Title: Lipid species in blood plasma of healthy human volunteers, positive-ion LC-MS (1 to 318 of 637)

Blood plasma was collected from healthy volunteers who served as controls in a study of Alport syndrome and diabetic kidney disease. Lipids were extracted with a methanol/MTBE/chloroform mixture and measured by reversed-phase liquid chromatography with a QTOF mass spectrometer in positive ion mode.

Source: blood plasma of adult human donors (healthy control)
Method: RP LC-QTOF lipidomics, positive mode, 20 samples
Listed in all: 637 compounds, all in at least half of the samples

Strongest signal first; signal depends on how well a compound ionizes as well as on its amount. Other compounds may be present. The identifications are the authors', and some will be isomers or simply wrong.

PC 16:0/18:2
PE 16:0_20:4
TG 16:0_16:0_20:2 or TG 16:1_18:0_18:1
TG 14:0_18:1_20:1
TG 16:0_18:0_18:2
PC 18:0_18:2
PC 16:0/18:1
PC 16:0_20:4
PE 18:1_18:2
PC 33:3
PC O-16:1_18:2
TG 18:1_16:2_18:1
TG 16:0_20:3_16:1
TG 16:1_18:1_18:2
TG 16:0_16:1_20:3
TG 16:0_18:2_18:2
TG 18:2_16:0_20:1
TG 18:1_18:0_18:3
SM 18:1;O2/16:0
PC 18:0_20:4
PC 18:1_18:2
TG 16:0_18:1_20:4
PC 16:0_22:6
PE 18:0_18:2
TG 16:0_18:1_18:2
TG 16:0_20:2_16:1
TG 18:0_16:1_18:2
PE 18:1_20:4
PE O-18:1_18:2 or PE P-18:0_18:2
TG 16:0_16:0_20:3
PC 16:0_20:3
TG 16:0_18:3_18:0
TG 16:1_18:1_18:1
TG 16:0_16:0_18:1
TG 16:0_18:1_18:1
PC 18:0/18:1
LPC 16:0
PE O-16:1_18:2 or PE P-16:0_18:2
TG 16:0_16:0_22:6
TG 16:0_16:0_17:1
PE O-18:1_18:1 or PE P-18:0_18:1
TG 15:0_16:0_18:1
TG 15:0_17:1_17:1
TG 16:1_16:1_17:0
TG 15:0_16:1_18:1
TG 16:0_17:0_16:1
TG 16:0_16:1_17:1
TG 15:0_16:0_18:2
TG 14:1_18:1_18:1
TG 16:1_16:1_18:1
TG 18:1_16:2_16:0
TG 16:0_16:0_18:3
TG 18:1_14:0_18:2
PE 16:0_22:5
TG 16:0_16:1_18:2
PC 18:0/20:3
SM 16:1_23:0
TG 14:0_22:5_18:0
LPE 20:4
PE O-18:0_20:4 or PE O-20:2_18:2
PE O-18:1_20:3
TG 18:1_18:2_18:2
PC 18:1_16:0;3O
PE O-16:1_20:4 or PE P-16:0_20:4
PC 18:1_20:4
PC 16:0_22:5
TG 18:2_18:3_18:0
TG 18:1_18:1_18:3
PC O-16:1_20:4
TG 16:0_16:0_22:5
TG 18:1_18:1_18:2
PC O-36:1
PC O-18:1/20:4
TG 18:2_20:2_16:0
TG 18:1_16:0_20:3
PC O-38:5
SM 18:1;O2/24:2
TG 16:1_16:1_20:2
LPC 18:2
TG 18:1_16:0_20:2
PE O-18:1_20:4 or PE P-18:0_20:4
TG 18:0_18:1_18:2
SM 18:2_24:1
TG 18:0_18:2_18:2
TG 18:1_18:1_18:1
TG 16:0_20:3_20:3
PC O-18:1_18:1
TG 20:4_16:0_16:1
SM 18:1;O2/22:1
TG 18:1_18:1_20:4
TG 16:1_16:1_20:3
TG 18:2_18:1_16:2
TG 16:0_18:4_18:1
TG 16:0_16:1_20:4
TG 16:1_18:2_18:2 or TG 16:1_18:1_18:3
TG 16:0_18:2_18:3
TG 18:2_18:3_20:1
PC O-36:5
TG 16:0_18:1_22:5
LPC 18:0
TG 15:0_18:1_18:1
TG 16:0_17:1_18:1
TG 16:0_16:0_19:2
SM 18:2_22:0
TG 18:1_20:3_18:2
TG 16:0_18:2_17:0
PE O-18:2_20:4 or PE P-18:1_20:4
SM 18:0_22:0
TG 16:1_17:0_18:1
CE 18:2
TG 16:0_16:0_18:2
TG 16:0_18:2_22:4
PE O-16:1_22:5 or PE P-16:0_22:5
TG 18:1_14:0_18:1
TG 20:4_18:0_18:2
LPE O-18:1
HexCer 18:1;O2/22:0
HexCer 20:2;O2/22:0
TG 18:2_18:0_14:0
TG 16:0_16:1_18:1
PC O-36:2
TG 18:3_16:0_20:3
TG 18:2_16:1_17:0
TG 18:2_18:2_18:2
TG 16:1_18:1_17:1
PC 18:0_18:4
PC 18:2_18:2
TG 14:0_17:1_18:2
TG 18:2_15:0_18:1
TG 16:0_17:1_18:2
PC O-18:0_18:2
TG 17:1_17:1_17:1
TG 15:0_16:1_18:2
TG 12:0_18:1_18:4
TG 18:1_17:0_16:2
PC 18:0/18:0
LPC 18:1
PC O-18:1_18:2
TG 16:1_16:1_17:1
TG 16:0_16:1_16:1
TG 14:0_18:1_18:1
TG 16:0_18:1_14:1
TG 14:0_16:1_18:1
TG 18:1_18:4_18:1
TG 16:0_16:0_16:2
TG 14:0_16:0_18:2
PE O-16:1_22:6 or PE P-16:0_22:6
PC O-16:0/18:2
TG 16:0_18:2_20:4
TG 18:1_14:0_22:5
PC O-36:4
TG 18:1_18:1_18:4
TG 18:1_18:2_18:3
TG 18:1_18:0_14:0
TG 16:0_18:1_22:6
PC 18:2_20:1
TG 16:0_18:2_22:5
TG 16:0_18:1_19:1
SM 16:1_22:0
TG 16:0_16:1_18:0
Carnitine
TG 18:2_18:2_20:2
TG 18:1_18:2_20:3
TG 20:4_18:1_18:2
SM 18:1_21:0
PE 16:0/22:6
TG 18:1_18:2_20:4
PC O-18:0_20:4
TG 18:1_18:1_20:5
PC O-16:0/20:4
PC 13:0_22:6
TG 14:0_18:2_18:2
LPC 15:1
TG 18:1_16:2_16:1
TG 18:2_14:1_18:1
TG 14:0_18:1_18:3
TG 16:1_16:1_18:2
TG 18:3_16:0_16:1
TG 14:0_16:0_20:4
PC O-18:2_16:0;3O
TG 16:0_16:2_18:2
TG 16:0_16:1_18:3
TG 14:0_15:0_18:1
TG 16:1_16:2_18:1
LPE 20:3
TG 10:0_18:1_18:3
TG 10:0_18:2_18:2
TG 18:2_18:2_20:4
TG 12:0_18:1_18:1
TG 18:1_18:3_20:4
PC 16:0_16:0
PC 18:1_18:1
TG 18:1_18:1_20:3
TG 18:1_18:2_20:5
TG 18:2_18:2_20:1
SM 18:1;O2/20:0
TG 18:0_20:2_18:3
TG 14:0_16:0_17:0
TG 17:0_18:1_18:1
TG 15:0_15:0_17:0
LPE 18:1
PE O-38:5
PC O-36:6
TG 15:0_16:0_16:0
TG 18:0_18:2_20:3
LPC 20:4
TG 16:0_18:1_20:5
TG 18:1_18:2_20:2
HexCer 18:1;O2/23:0
PC O-16:0/18:1
TG 14:0_16:0_18:3
TG 14:0_16:2_18:1
TG 16:1_16:2_16:0
TG 16:1_18:1_14:1
TG 14:1_16:0_18:2
TG 16:1_16:1_16:1
TG 14:0_16:1_18:2
PC 18:1_18:4
PC 18:1_15:1;O
TG 16:1_17:1_18:2
SM 18:2_16:0
PE O-38:8
DG 16:0_16:1
TG 15:0_18:2_18:2
PC O-18:1_22:6
TG 17:1_18:1_18:2
PC 16:0_16:1
SM 18:1;O2/18:1
PC 18:1_20:1
PC 17:0_20:3
PE O-20:1_20:4 or PE P-20:0_20:4
PE O-41:6
PC 18:2_20:4
TG 12:0_18:2_18:2
PC 16:0_22:4
TG 18:0_18:1_18:1
PE O-18:1_22:6 or PE P-18:0_22:6
TG 18:0_18:0_18:2
PC O-35:3
SM 20:0_19:0
PC 18:2_16:0;3O
TG 18:0_18:2_18:0
PC 17:0_18:2
TG 16:0_18:1_20:1
TG 17:0_17:0_17:1
TG 16:0_16:0_16:1
TG 14:1_16:0_16:0
TG 14:0_16:0_16:1
TG 14:0_14:0_18:1
TG 16:0_17:1_20:1
TG 20:3_18:2_20:3
TG 16:1_18:0_18:0
TG 16:0_18:0_18:1
TG 15:0_15:1_17:1
SM 18:1;O2/24:0
TG 18:1_20:4_20:3
PC 18:0_20:1
TG 14:0_15:0_18:2
TG 16:0_20:4_22:5
TG 18:1_20:4_20:4
PC O-16:0/16:0
TG 18:1_18:1_22:6
Cer 18:1;O2/24:0
TG 22:6_18:2_18:0
TG 18:0_20:4_20:4
TG 15:0_16:1_16:1
TG 14:0_16:0_18:1
TG 18:1_18:2_22:6
Cer 18:0;O2/24:1
TG 18:2_22:5_18:2
TG 16:0_20:3_22:6
TG 16:0_16:0_20:1
PC O-24:1_20:4
SM 18:0_18:0
TG 16:1_18:0_14:0
PA 34:2
TG 22:6_18:2_18:1
PC 18:1_20:3
SM 18:0_16:0
SM 18:1_14:0
SM 18:2_20:0
TG 16:1_18:1_22:4
PC 40:5
TG 12:0_16:0_18:1
PE O-38:6
PC 18:0_18:1;3O
SM 41:3;O2
PC 16:0_18:0
PE O-20:1_18:2 or PE P-20:0_18:2
CE 18:1
TG 16:1_16:1_22:5
PC O-16:1/18:1
PE 16:0/18:1
TG 16:1_18:1_22:1
PC O-35:4
TG 20:5_18:2_16:0
TG 20:4_16:1_18:2
PC O-36:3
TG 22:6_16:1_16:0
PE O-42:7
PE O-18:1_22:5 or PE P-18:0_22:5
DG 18:1_18:2
TG 16:0_17:0_18:1
PC 18:0_16:3
PC O-40:5
PC O-39:7
PC O-18:0/20:3
PC O-20:1_20:4
TG 16:1_18:4_18:1
LPE 22:6
TG 16:1_16:1_20:4
PC 18:1_22:6
TG 18:2_18:1_18:4
TG 14:0_14:0_18:2
TG 12:0_18:2_16:0
TG 18:2_18:1_16:3
TG 15:1_15:1_16:0
TG 18:1_16:1_12:0

Phosphatidylcholines such as PC 16:0/18:2 and a broad set of triacylglycerols dominate the list, with ethanolamine phospholipids and plasmalogens close behind. Ranks reflect how well each class ionizes in positive mode as well as how much is present, so cholesteryl esters, which ionize poorly here, sit far lower than their true plasma abundance.